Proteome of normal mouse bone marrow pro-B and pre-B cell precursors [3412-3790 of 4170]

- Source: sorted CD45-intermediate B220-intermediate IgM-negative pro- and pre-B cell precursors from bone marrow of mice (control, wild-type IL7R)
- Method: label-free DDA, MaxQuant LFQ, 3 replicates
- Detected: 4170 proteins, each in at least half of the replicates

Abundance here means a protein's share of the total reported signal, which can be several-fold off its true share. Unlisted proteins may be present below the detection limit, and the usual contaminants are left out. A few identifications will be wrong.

rank	symbol	protein_name	abundance (ppm)	detected_in
3412	Atp8a1	Phospholipid-transporting ATPase IA	11	3/3
3413	Pura	Transcriptional activator protein Pur-alpha	11	3/3
3414	Diablo	Diablo IAP-binding mitochondrial protein	11	3/3
3415	Orc4	Origin recognition complex subunit 4	11	3/3
3416	Mmtag2	Multiple myeloma tumor-associated protein 2 homolog	11	3/3
3417	Rassf5	Ras association domain-containing protein 5	11	3/3
3418	Ccdc43	Coiled-coil domain-containing protein 43	11	3/3
3419	Tcf25	Ribosome quality control complex subunit TCF25	11	3/3
3420	Med15	Mediator of RNA polymerase II transcription subunit 15	11	3/3
3421	Ngdn	Neuroguidin	11	3/3
3422	Gclm	Glutamate--cysteine ligase regulatory subunit	11	3/3
3423	Pdpk1	3-phosphoinositide-dependent protein kinase 1	11	3/3
3424	Tmem87a	Transmembrane protein 87A	11	3/3
3425	Carmil2	Capping protein, Arp2/3 and myosin-I linker protein 2	11	3/3
3426	Mtmr2	Phosphatidylinositol-3,5-bisphosphate 3-phosphatase MTMR2	11	2/3
3427	Ntpcr	Cancer-related nucleoside-triphosphatase homolog	11	3/3
3428	Vps52	Vacuolar protein sorting-associated protein 52 homolog	11	3/3
3429	Rpap1	RNA polymerase II-associated protein 1	10	3/3
3430	Gpalpp1	GPALPP motifs-containing protein 1	10	3/3
3431	Cog6	Conserved oligomeric Golgi complex subunit 6	10	3/3
3432	Stk17b	Serine/threonine-protein kinase 17B	10	3/3
3433	Suds3	Sin3 histone deacetylase corepressor complex component SDS3	10	3/3
3434	Ndufaf1	Complex I intermediate-associated protein 30, mitochondrial	10	3/3
3435	Elp4	Elongator complex protein 4	10	3/3
3436	Tbpl1	TATA box-binding protein-like 1	10	3/3
3437	Pex11b	Peroxisomal membrane protein 11B	10	3/3
3438	Rgs10	Regulator of G-protein signaling 10	10	3/3
3439	Alg5	Dolichyl-phosphate beta-glucosyltransferase	10	3/3
3440	Tprkb	EKC/KEOPS complex subunit Tprkb	10	3/3
3441	Pggt1b	Geranylgeranyl transferase type-1 subunit beta	10	3/3
3442	Ap3s1	AP-3 complex subunit sigma-1	10	3/3
3443	Rnf7	RING-box protein 2	10	3/3
3444	Plch1	1-phosphatidylinositol 4,5-bisphosphate phosphodiesterase eta-1	10	3/3
3445	Gba2	Non-lysosomal glucosylceramidase	10	3/3
3446	Guk1	Guanylate kinase	10	3/3
3447	Morf4l2	Mortality factor 4-like protein 2	10	3/3
3448	Hacd3	Very-long-chain (3R)-3-hydroxyacyl-CoA dehydratase 3	10	3/3
3449	Zfpl1	Zinc finger protein-like 1	10	3/3
3450	Slain2	SLAIN motif-containing protein 2	10	3/3
3451	Stap1	Signal-transducing adaptor protein 1	10	3/3
3452	Mau2	MAU2 chromatid cohesion factor homolog	10	3/3
3453	Tbp/Tbpl2	TATA-box-binding protein	10	3/3
3454	Ganc	Neutral alpha-glucosidase C	10	3/3
3455	Mrpl23	Large ribosomal subunit protein uL23m	10	3/3
3456	Atg4b	Cysteine protease ATG4B	10	3/3
3457	Atg5	Autophagy protein 5	10	3/3
3458	Med4	Mediator of RNA polymerase II transcription subunit 4	10	3/3
3459	Myo1e	Unconventional myosin-Ie	10	3/3
3460	Armc1	Armadillo repeat-containing protein 1	10	3/3
3461	Ptges2	Prostaglandin E synthase 2	10	3/3
3462	Bcor	BCL-6 corepressor	10	3/3
3463	Med12	Mediator of RNA polymerase II transcription subunit 12	10	3/3
3464	Mapk9	Mitogen-activated protein kinase 9	10	3/3
3465	Glcci1	Glucocorticoid-induced transcript 1 protein	10	3/3
3466	Smg1	Serine/threonine-protein kinase SMG1	10	3/3
3467	Chchd4	Mitochondrial intermembrane space import and assembly protein 40	10	2/3
3468	Acox3	Peroxisomal acyl-coenzyme A oxidase 3	10	3/3
3469	Pigk	GPI-anchor transamidase	10	3/3
3470	Hsd17b8	(3R)-3-hydroxyacyl-CoA dehydrogenase	10	3/3
3471	Fahd2a	Oxaloacetate tautomerase Fahd2a, mitochondrial	10	3/3
3472	Polr1b	DNA-directed RNA polymerase I subunit RPA2	10	2/3
3473	Ess2	Splicing factor ESS-2 homolog	10	3/3
3474	Arl6ip6	ADP-ribosylation factor-like protein 6-interacting protein 6	10	3/3
3475	Myd88	Myeloid differentiation primary response protein MyD88	9.9	3/3
3476	Znf24	Zinc finger protein 24	9.9	3/3
3477	Pdcl	Phosducin-like protein	9.9	3/3
3478	Aim2	Interferon-inducible protein AIM2	9.9	3/3
3479	Ptpra	Receptor-type tyrosine-protein phosphatase alpha	9.9	2/3
3480	Ccdc51	Mitochondrial potassium channel	9.9	3/3
3481	Kmt2d	Histone-lysine N-methyltransferase 2D	9.9	3/3
3482	Ppp6r2	Serine/threonine-protein phosphatase 6 regulatory subunit 2	9.9	3/3
3483	Plscr3	Phospholipid scramblase 3	9.9	3/3
3484	Ddx55	ATP-dependent RNA helicase DDX55	9.9	2/3
3485	Cdc123	Translation initiation factor eIF2 assembly protein	9.9	3/3
3486	Acad8	Isobutyryl-CoA dehydrogenase, mitochondrial	9.9	3/3
3487	Mccc1	Methylcrotonoyl-CoA carboxylase subunit alpha, mitochondrial	9.8	2/3
3488	Ckap4	Cytoskeleton-associated protein 4	9.8	2/3
3489	Mmgt1	ER membrane protein complex subunit 5	9.8	2/3
3490	Nedd4l	E3 ubiquitin-protein ligase NEDD4-like	9.8	3/3
3491	Nfkbie	NF-kappa-B inhibitor epsilon	9.8	3/3
3492	Dhx40	Probable ATP-dependent RNA helicase DHX40	9.8	3/3
3493	Igf2bp3	Insulin-like growth factor 2 mRNA-binding protein 3	9.8	3/3
3494	Gnpnat1	Glucosamine 6-phosphate N-acetyltransferase	9.8	3/3
3495	Btrc	F-box/WD repeat-containing protein 1A	9.8	3/3
3496	Setdb1	Histone-lysine N-methyltransferase SETDB1	9.7	3/3
3497	Camk2g	Calcium/calmodulin-dependent protein kinase type II subunit gamma	9.7	3/3
3498	Noc3l	Nucleolar complex protein 3 homolog	9.7	3/3
3499	Nfatc1	Nuclear factor of activated T-cells, cytoplasmic 1	9.7	3/3
3500	Lactb2	Endoribonuclease LACTB2	9.7	3/3
3501	Slc39a7	Zinc transporter SLC39A7	9.7	3/3
3502	Kin	DNA/RNA-binding protein KIN17	9.7	3/3
3503	Abhd12	Lysophosphatidylserine lipase ABHD12	9.7	3/3
3504	Tns3	Tensin-3	9.7	3/3
3505	Cdkn2aipnl	CDKN2AIP N-terminal-like protein	9.7	3/3
3506	Fsaf1	40S small subunit processome assembly factor 1	9.7	3/3
3507	Cdk5	Cyclin-dependent kinase 5	9.7	3/3
3508	Sorcs2	VPS10 domain-containing receptor SorCS2	9.7	3/3
3509	Timm8b	Mitochondrial import inner membrane translocase subunit Tim8 B	9.7	3/3
3510	Bin2	Bridging integrator 2	9.7	3/3
3511	Ramac	RNA guanine-N7 methyltransferase activating subunit	9.6	3/3
3512	Asap1	Arf-GAP with SH3 domain, ANK repeat and PH domain-containing protein 1	9.6	3/3
3513	Ube2s	Ubiquitin-conjugating enzyme E2 S	9.6	2/3
3514	Qtrt1	Queuine tRNA-ribosyltransferase catalytic subunit 1	9.6	3/3
3515	Pef1	Peflin	9.6	3/3
3516	Ythdc2	3'-5' RNA helicase YTHDC2	9.6	3/3
3517	Chchd1	Small ribosomal subunit protein mS37	9.6	3/3
3518	Bag2	BAG family molecular chaperone regulator 2	9.6	3/3
3519	Eif1b	Eukaryotic translation initiation factor 1b	9.6	3/3
3520	Madd	MAP kinase-activating death domain protein	9.6	3/3
3521	Hint2	Adenosine 5'-monophosphoramidase HINT2	9.5	2/3
3522	Vps18	Vacuolar protein sorting-associated protein 18 homolog	9.5	3/3
3523	Nsdhl	Sterol-4-alpha-carboxylate 3-dehydrogenase, decarboxylating	9.5	3/3
3524	Zfand6	AN1-type zinc finger protein 6	9.5	2/3
3525	Nras	GTPase NRas	9.4	2/3
3526	Cltb	Clathrin light chain B	9.4	2/3
3527	Fadd	FAS-associated death domain protein	9.4	3/3
3528	Brd9	Bromodomain-containing protein 9	9.4	3/3
3529	Abitram	Protein Abitram	9.4	2/3
3530	Gpsm1	G-protein-signaling modulator 1	9.4	2/3
3531	Imp4	U3 small nucleolar ribonucleoprotein protein IMP4	9.4	3/3
3532	Wdr89	WD repeat-containing protein 89	9.3	3/3
3533	Eya3	Protein phosphatase EYA3	9.3	3/3
3534	Efr3a	Protein EFR3 homolog A	9.3	3/3
3535	Ldhb	L-lactate dehydrogenase B chain	9.3	3/3
3536	Cblb	E3 ubiquitin-protein ligase CBL-B	9.3	3/3
3537	Otud6b	Deubiquitinase OTUD6B	9.3	3/3
3538	Cks2	Cyclin-dependent kinases regulatory subunit 2	9.3	2/3
3539	Casp7	Caspase-7	9.3	3/3
3540	Cdk17/Cdk16	Cyclin-dependent kinase 17	9.3	3/3
3541	Fgd3	FYVE, RhoGEF and PH domain-containing protein 3	9.3	3/3
3542	Ccnh	Cyclin-H	9.3	3/3
3543	Coro2b	Coronin-2B	9.3	2/3
3544	Trmt1	tRNA (guanine(26)-N(2))-dimethyltransferase	9.3	3/3
3545	Hspa1b/Hspa1a	Heat shock 70 kDa protein 1B	9.2	3/3
3546	Tnnt3	Troponin T, fast skeletal muscle	9.2	2/3
3547	Atxn7l3b	Ataxin-7-like protein 3B	9.2	3/3
3548	Pan2	PAN2-PAN3 deadenylation complex catalytic subunit Pan2	9.2	3/3
3549	Orc5	Origin recognition complex subunit 5	9.2	3/3
3550	Iah1	Isoamyl acetate-hydrolyzing esterase 1 homolog	9.1	3/3
3551	Ino80c	INO80 complex subunit C	9.1	3/3
3552	Hagh	Hydroxyacylglutathione hydrolase, mitochondrial	9.1	3/3
3553	Mtfr1l	Mitochondrial fission regulator 1-like	9.1	3/3
3554	F13a1	Coagulation factor XIII A chain	9.1	3/3
3555	Mrpl28	Large ribosomal subunit protein bL28m	9.1	2/3
3556	Rtn4ip1	NAD(P)H oxidoreductase RTN4IP1, mitochondrial	9.1	3/3
3557	Sra1	Steroid receptor RNA activator 1	9	3/3
3558	Ugdh	UDP-glucose 6-dehydrogenase	9	3/3
3559	Bcap29	B-cell receptor-associated protein 29	9	3/3
3560	Shoc2	Leucine-rich repeat protein SHOC-2	9	3/3
3561	Haus1	HAUS augmin-like complex subunit 1	9	3/3
3562	Med19	Mediator of RNA polymerase II transcription subunit 19	9	2/3
3563	Ets1	Protein C-ets-1	9	2/3
3564	Lcn2	Neutrophil gelatinase-associated lipocalin	9	3/3
3565	Cyria	CYFIP-related Rac1 interactor A	8.9	3/3
3566	Phc2	Polyhomeotic-like protein 2	8.9	3/3
3567	Nsun5	28S rRNA (cytosine-C(5))-methyltransferase	8.9	3/3
3568	Gnpat	Dihydroxyacetone phosphate acyltransferase	8.9	3/3
3569	Med10	Mediator of RNA polymerase II transcription subunit 10	8.9	3/3
3570	Gnl1	Guanine nucleotide-binding protein-like 1	8.9	3/3
3571	Rpp25l	Ribonuclease P protein subunit p25-like protein	8.9	3/3
3572	Traf6	TNF receptor-associated factor 6	8.8	3/3
3573	Mrps16	Small ribosomal subunit protein bS16m	8.8	2/3
3574	Nfkb2	Nuclear factor NF-kappa-B p100 subunit	8.8	3/3
3575	Uqcc1	Ubiquinol-cytochrome c reductase complex assembly factor 1	8.8	3/3
3576	Cdk8	Cyclin-dependent kinase 8	8.8	3/3
3577	Stx18	Syntaxin-18	8.8	3/3
3578	Ring1	E3 ubiquitin-protein ligase RING1	8.8	3/3
3579	Dffb	DNA fragmentation factor subunit beta	8.7	3/3
3580	Txnl4a	Thioredoxin-like protein 4A	8.7	3/3
3581	Mcl1	Induced myeloid leukemia cell differentiation protein Mcl-1 homolog	8.7	3/3
3582	Comtd1	Catechol O-methyltransferase domain-containing protein 1	8.7	3/3
3583	Gpatch11	G patch domain-containing protein 11	8.7	3/3
3584	Iqsec1	IQ motif and SEC7 domain-containing protein 1	8.7	3/3
3585	Eif4e2	Eukaryotic translation initiation factor 4E type 2	8.7	3/3
3586	Xpc	DNA repair protein complementing XP-C cells homolog	8.7	3/3
3587	Yars2	Tyrosine--tRNA ligase, mitochondrial	8.7	3/3
3588	Natd1	Protein NATD1	8.7	3/3
3589	Rpusd2	Pseudouridylate synthase RPUSD2	8.7	3/3
3590	Odf2	Outer dense fiber protein 2	8.6	2/3
3591	Eml2	Echinoderm microtubule-associated protein-like 2	8.6	3/3
3592	Prr14	Proline-rich protein 14	8.6	3/3
3593	Emc10	ER membrane protein complex subunit 10	8.6	3/3
3594	Tab1	TGF-beta-activated kinase 1 and MAP3K7-binding protein 1	8.6	3/3
3595	Slc25a20	Mitochondrial carnitine/acylcarnitine carrier protein	8.6	2/3
3596	Jmjd6	Bifunctional arginine demethylase and lysyl-hydroxylase JMJD6	8.6	3/3
3597	Dnajc16	DnaJ homolog subfamily C member 16	8.5	2/3
3598	Mios	GATOR2 complex protein MIOS	8.5	2/3
3599	Chmp6	Charged multivesicular body protein 6	8.5	2/3
3600	Ccdc117	Coiled-coil domain-containing protein 117	8.5	3/3
3601	Tgfb1	Transforming growth factor beta-1 proprotein	8.5	3/3
3602	Ppp4r3b	Serine/threonine-protein phosphatase 4 regulatory subunit 3B	8.4	3/3
3603	Gga2	ADP-ribosylation factor-binding protein GGA2	8.4	3/3
3604	Pofut1	GDP-fucose protein O-fucosyltransferase 1	8.4	3/3
3605	Uri1	Unconventional prefoldin RPB5 interactor	8.4	3/3
3606	Haus4	HAUS augmin-like complex subunit 4	8.4	3/3
3607	Obi1	ORC ubiquitin ligase 1	8.4	2/3
3608	Clcc1	Chloride channel CLIC-like protein 1	8.4	2/3
3609	Ncor2	Nuclear receptor corepressor 2	8.3	3/3
3610	Esf1	ESF1 homolog	8.3	3/3
3611	Ppip5k2	Inositol hexakisphosphate and diphosphoinositol-pentakisphosphate kinase 2	8.3	3/3
3612	Cog1	Conserved oligomeric Golgi complex subunit 1	8.3	3/3
3613	Rasa4	Ras GTPase-activating protein 4	8.3	3/3
3614	Ccdc61	Centrosomal protein CCDC61	8.3	3/3
3615	Fam53b	Protein FAM53B	8.3	2/3
3616	Pals2	Protein PALS2	8.2	3/3
3617	Glmn	Glomulin	8.2	3/3
3618	Gtf2a2	Transcription initiation factor IIA subunit 2	8.2	3/3
3619	Pdk3	[Pyruvate dehydrogenase (acetyl-transferring)] kinase isozyme 3, mitochondrial	8.2	2/3
3620	Kansl3	KAT8 regulatory NSL complex subunit 3	8.2	3/3
3621	Alg8	Dolichyl pyrophosphate Glc1Man9GlcNAc2 alpha-1,3-glucosyltransferase	8.2	3/3
3622	Paox	Peroxisomal N(1)-acetyl-spermine/spermidine oxidase	8.1	3/3
3623	Sdhd	Succinate dehydrogenase [ubiquinone] cytochrome b small subunit, mitochondrial	8.1	2/3
3624	Gpatch8	G patch domain-containing protein 8	8.1	3/3
3625	Lars2	Probable leucine--tRNA ligase, mitochondrial	8.1	3/3
3626	Mrpl3	Large ribosomal subunit protein uL3m	8.1	2/3
3627	Ppp1r9b	Neurabin-2	8.1	3/3
3628	Micos10	MICOS complex subunit Mic10	8.1	2/3
3629	Q9D7E4	UPF0449 protein C19orf25 homolog	8.1	3/3
3630	Cdkal1	Threonylcarbamoyladenosine tRNA methylthiotransferase	8.1	3/3
3631	Bmp2k	BMP-2-inducible protein kinase	8.1	3/3
3632	Arih2	E3 ubiquitin-protein ligase ARIH2	8	3/3
3633	Kdm1b	Lysine-specific histone demethylase 1B	8	3/3
3634	Snx20	Sorting nexin-20	8	3/3
3635	Os9	Protein OS-9	8	2/3
3636	Ciao2a	Cytosolic iron-sulfur assembly component 2A	8	3/3
3637	Mtch1	Mitochondrial carrier homolog 1	8	2/3
3638	Tollip	Toll-interacting protein	8	3/3
3639	Nsl1	Kinetochore-associated protein NSL1 homolog	8	3/3
3640	Pip5k1c	Phosphatidylinositol 4-phosphate 5-kinase type-1 gamma	8	3/3
3641	Snapin	SNARE-associated protein Snapin	8	3/3
3642	Sepsecs	O-phosphoseryl-tRNA(Sec) selenium transferase	7.9	3/3
3643	Rmnd5a	E3 ubiquitin-protein ligase RMND5A	7.9	3/3
3644	Ecsit	Evolutionarily conserved signaling intermediate in Toll pathway, mitochondrial	7.9	3/3
3645	Lonp2	Lon protease homolog 2, peroxisomal	7.9	3/3
3646	Git1	ARF GTPase-activating protein GIT1	7.9	2/3
3647	Ppt1	Palmitoyl-protein thioesterase 1	7.9	2/3
3648	Lpcat1	Lysophosphatidylcholine acyltransferase 1	7.9	3/3
3649	Gstz1	Maleylacetoacetate isomerase	7.9	3/3
3650	Slc4a7	Sodium bicarbonate cotransporter 3	7.9	3/3
3651	Xpnpep3	Xaa-Pro aminopeptidase 3	7.9	3/3
3652	Hspa13	Heat shock 70 kDa protein 13	7.9	3/3
3653	Dis3l	DIS3-like exonuclease 1	7.9	3/3
3654	Znfx1	NFX1-type zinc finger-containing protein 1	7.8	2/3
3655	Mtif2	Translation initiation factor IF-2, mitochondrial	7.8	3/3
3656	Q91V76	Ester hydrolase C11orf54 homolog	7.8	3/3
3657	Hdhd5	Haloacid dehalogenase-like hydrolase domain-containing 5	7.8	3/3
3658	Tnnc2	Troponin C, skeletal muscle	7.8	3/3
3659	Spty2d1	Protein SPT2 homolog	7.8	3/3
3660	Aup1	Lipid droplet-regulating VLDL assembly factor AUP1	7.8	2/3
3661	Ccs	Copper chaperone for superoxide dismutase	7.8	3/3
3662	Qtrt2	Queuine tRNA-ribosyltransferase accessory subunit 2	7.7	3/3
3663	Dda1	DET1- and DDB1-associated protein 1	7.7	2/3
3664	Haus5	HAUS augmin-like complex subunit 5	7.7	2/3
3665	Sirt6	NAD-dependent protein deacylase sirtuin-6	7.7	3/3
3666	Rbms1/Rbms3	RNA-binding motif, single-stranded-interacting protein 1	7.7	2/3
3667	Map2k6	Dual specificity mitogen-activated protein kinase kinase 6	7.6	3/3
3668	Usp34	Ubiquitin carboxyl-terminal hydrolase 34	7.6	3/3
3669	Mtnd1	NADH-ubiquinone oxidoreductase chain 1	7.6	3/3
3670	Mrpl34	Large ribosomal subunit protein bL34m	7.6	3/3
3671	Chchd6	MICOS complex subunit Mic25	7.6	3/3
3672	Flad1	FAD synthase	7.6	2/3
3673	Pias4	E3 SUMO-protein ligase PIAS4	7.6	3/3
3674	Wdr81	WD repeat-containing protein 81	7.6	3/3
3675	Coa7	Cytochrome c oxidase assembly factor 7	7.6	2/3
3676	Mfn1	Mitofusin-1	7.5	3/3
3677	Chek1	Serine/threonine-protein kinase Chk1	7.5	2/3
3678	Trabd	TraB domain-containing protein	7.5	3/3
3679	Stat6	Signal transducer and transcription activator 6	7.5	3/3
3680	Gbp2	Guanylate-binding protein 2	7.4	3/3
3681	Pacc1	Proton-activated chloride channel	7.4	3/3
3682	Arid5a	AT-rich interactive domain-containing protein 5A	7.4	3/3
3683	Ubr1	E3 ubiquitin-protein ligase UBR1	7.4	3/3
3684	Kansl1	KAT8 regulatory NSL complex subunit 1	7.4	3/3
3685	Ehhadh	Peroxisomal bifunctional enzyme	7.4	3/3
3686	Cib1	Calcium and integrin-binding protein 1	7.4	3/3
3687	Cdc26	Anaphase-promoting complex subunit CDC26	7.4	3/3
3688	Wwp2	NEDD4-like E3 ubiquitin-protein ligase WWP2	7.4	3/3
3689	Khnyn	Protein KHNYN	7.4	3/3
3690	Pnisr	Arginine/serine-rich protein PNISR	7.3	3/3
3691	Pik3cg	Phosphatidylinositol 4,5-bisphosphate 3-kinase catalytic subunit gamma isoform	7.3	3/3
3692	Ctu1	Cytoplasmic tRNA 2-thiolation protein 1	7.3	3/3
3693	Pigu	GPI-anchor transamidase component PIGU	7.3	3/3
3694	Polr1a	DNA-directed RNA polymerase I subunit RPA1	7.3	3/3
3695	Otulin	Ubiquitin thioesterase otulin	7.3	3/3
3696	Mrpl48	Large ribosomal subunit protein mL48	7.2	2/3
3697	Babam1	BRISC and BRCA1-A complex member 1	7.2	2/3
3698	Ndc80	Kinetochore protein NDC80 homolog	7.2	2/3
3699	E2f2	Transcription factor E2F2	7.2	3/3
3700	Csnk1g2/Csnk1g3	Casein kinase I isoform gamma-2	7.2	3/3
3701	Arl6ip4	ADP-ribosylation factor-like protein 6-interacting protein 4	7.2	3/3
3702	Pfn2	Profilin-2	7.2	3/3
3703	Rnaset2b/Rnaset2a	Ribonuclease T2-B	7.1	2/3
3704	Fry	Protein furry homolog	7.1	2/3
3705	Spout1	28S rRNA (uridine-N(3))-methyltransferase	7.1	3/3
3706	Mphosph6	M-phase phosphoprotein 6	7.1	3/3
3707	Thada	tRNA (32-2'-O)-methyltransferase regulator THADA	7.1	3/3
3708	Aldh7a1	Alpha-aminoadipic semialdehyde dehydrogenase	7.1	2/3
3709	Chuk	Inhibitor of nuclear factor kappa-B kinase subunit alpha	7.1	3/3
3710	Yipf3	Protein YIPF3	7.1	3/3
3711	Nme3	Nucleoside diphosphate kinase 3	7.1	3/3
3712	Pithd1	PITH domain-containing protein 1	7.1	3/3
3713	Dusp23	Dual specificity protein phosphatase 23	7.1	3/3
3714	Vps33a	Vacuolar protein sorting-associated protein 33A	7.1	3/3
3715	Washc1	WASH complex subunit 1	7.1	3/3
3716	Med29	Mediator of RNA polymerase II transcription subunit 29	7.1	3/3
3717	Fra10ac1	Protein FRA10AC1 homolog	7.1	3/3
3718	Galnt2	Polypeptide N-acetylgalactosaminyltransferase 2	7.1	3/3
3719	Samd1	Sterile alpha motif domain-containing protein 1	7.1	3/3
3720	Med16	Mediator of RNA polymerase II transcription subunit 16	7	2/3
3721	Med20	Mediator of RNA polymerase II transcription subunit 20	7	3/3
3722	Mark3	MAP/microtubule affinity-regulating kinase 3	7	3/3
3723	Cwc25	Pre-mRNA-splicing factor CWC25 homolog	7	3/3
3724	Ube2t	Ubiquitin-conjugating enzyme E2 T	7	2/3
3725	Zyx	Zyxin	7	2/3
3726	Q9CRW3	UPF0538 protein C2orf76 homolog	7	3/3
3727	Nom1	Nucleolar MIF4G domain-containing protein 1	7	2/3
3728	Tom1	Target of Myb1 membrane trafficking protein	7	2/3
3729	Setx	Probable helicase senataxin	6.9	3/3
3730	Plek	Pleckstrin	6.9	2/3
3731	Uimc1	BRCA1-A complex subunit RAP80	6.9	2/3
3732	Q8K039	Uncharacterized protein KIAA1143 homolog	6.9	3/3
3733	Carnmt1	Carnosine N-methyltransferase	6.9	3/3
3734	Ccna2	Cyclin-A2	6.9	2/3
3735	Gon7	EKC/KEOPS complex subunit GON7	6.9	3/3
3736	Surf1	Surfeit locus protein 1	6.9	3/3
3737	Phf23	PHD finger protein 23	6.9	3/3
3738	Cog2	Conserved oligomeric Golgi complex subunit 2	6.8	3/3
3739	Cenpq	Centromere protein Q	6.8	3/3
3740	Khdc4	KH homology domain-containing protein 4	6.8	3/3
3741	Camk1d	Calcium/calmodulin-dependent protein kinase type 1D	6.8	2/3
3742	Daxx	Death domain-associated protein 6	6.8	3/3
3743	Fyttd1	UAP56-interacting factor	6.8	3/3
3744	Tdrd3	Tudor domain-containing protein 3	6.8	2/3
3745	Wdr44	WD repeat-containing protein 44	6.8	3/3
3746	Unc13d	Protein unc-13 homolog D	6.8	3/3
3747	Zgpat	Zinc finger CCCH-type with G patch domain-containing protein	6.8	3/3
3748	Gcdh	Glutaryl-CoA dehydrogenase, mitochondrial	6.8	2/3
3749	Scfd2	Sec1 family domain-containing protein 2	6.8	3/3
3750	Orc6	Origin recognition complex subunit 6	6.7	3/3
3751	Pcmtd1	Protein-L-isoaspartate O-methyltransferase domain-containing protein 1	6.7	3/3
3752	Xrcc4	DNA repair protein XRCC4	6.7	2/3
3753	Ntan1	Protein N-terminal asparagine amidohydrolase	6.7	2/3
3754	Aars2	Alanine--tRNA ligase, mitochondrial	6.7	3/3
3755	Gse1	Genetic suppressor element 1	6.7	2/3
3756	Dcp2	m7GpppN-mRNA hydrolase	6.7	3/3
3757	Bckdhb	2-oxoisovalerate dehydrogenase subunit beta, mitochondrial	6.7	3/3
3758	Abcd3	ATP-binding cassette sub-family D member 3	6.7	3/3
3759	Fundc2	FUN14 domain-containing protein 2	6.7	2/3
3760	Man2b1	Lysosomal alpha-mannosidase	6.7	3/3
3761	Sgpp1	Sphingosine-1-phosphate phosphatase 1	6.7	3/3
3762	Tigar	Fructose-2,6-bisphosphatase TIGAR	6.7	3/3
3763	Yju2	Splicing factor YJU2	6.7	3/3
3764	Jmjd1c	Probable JmjC domain-containing histone demethylation protein 2C	6.6	2/3
3765	Tacc3	Transforming acidic coiled-coil-containing protein 3	6.6	3/3
3766	Tut7	Terminal uridylyltransferase 7	6.6	2/3
3767	Herc2	E3 ubiquitin-protein ligase HERC2	6.6	2/3
3768	Paxip1	PAX-interacting protein 1	6.6	3/3
3769	Ercc4	DNA repair endonuclease XPF	6.6	2/3
3770	Nanp	N-acylneuraminate-9-phosphatase	6.6	2/3
3771	Stxbp3	Syntaxin-binding protein 3	6.6	3/3
3772	Rap2b	Ras-related protein Rap-2b	6.6	3/3
3773	Rassf4	Ras association domain-containing protein 4	6.6	3/3
3774	Trim65	E3 ubiquitin-protein ligase TRIM65	6.5	3/3
3775	Ccdc93	Coiled-coil domain-containing protein 93	6.5	3/3
3776	Ankzf1	tRNA endonuclease ANKZF1	6.5	3/3
3777	Chd1l	Chromodomain-helicase-DNA-binding protein 1-like	6.5	3/3
3778	Casp6	Caspase-6	6.5	2/3
3779	Acsf3	Malonate--CoA ligase ACSF3, mitochondrial	6.5	3/3
3780	Casc3	Protein CASC3	6.4	2/3
3781	Lrrc57	Leucine-rich repeat-containing protein 57	6.4	3/3
3782	Ranbp10	Ran-binding protein 10	6.4	3/3
3783	Stam	Signal transducing adapter molecule 1	6.4	3/3
3784	Cd180	CD180 antigen	6.4	2/3
3785	Scnm1	Sodium channel modifier 1	6.4	3/3
3786	Exoc6	Exocyst complex component 6	6.3	3/3
3787	Cfap36	Cilia- and flagella-associated protein 36	6.3	3/3
3788	Thg1l	Probable tRNA(His) guanylyltransferase	6.3	2/3
3789	Wbp4	WW domain-binding protein 4	6.3	2/3
3790	Vav3	Guanine nucleotide exchange factor VAV3	6.3	3/3